# Gallus gallus PCYT2 (Uncharacterized protein)

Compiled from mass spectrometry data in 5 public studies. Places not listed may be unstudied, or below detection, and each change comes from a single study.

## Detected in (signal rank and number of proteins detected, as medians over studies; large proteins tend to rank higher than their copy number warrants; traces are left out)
- liver: rank 940 of 5300 (1 study)
- DT40 cells: rank 2600 of 6100 (1 study)
- brain: rank 4000 of 6300 (1 study)

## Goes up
- day 15 vs day 1 of chondrogenic culture, in chondrogenic micromass cultures from chicken embryonic limb bud chondroprogenitor cells: 1.7x (n=3)

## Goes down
- day 6 vs day 1 of chondrogenic culture, in chondrogenic micromass cultures from chicken embryonic limb bud chondroprogenitor cells: 1.7x (n=3)

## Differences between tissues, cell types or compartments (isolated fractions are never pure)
- migrasomes (collagen) vs cell body, in Gallus gallus embryo cells: 1.7x lower (n=3)
- migrasomes (trypsin) vs cell body, in Gallus gallus embryo cells: 2.1x lower (n=2)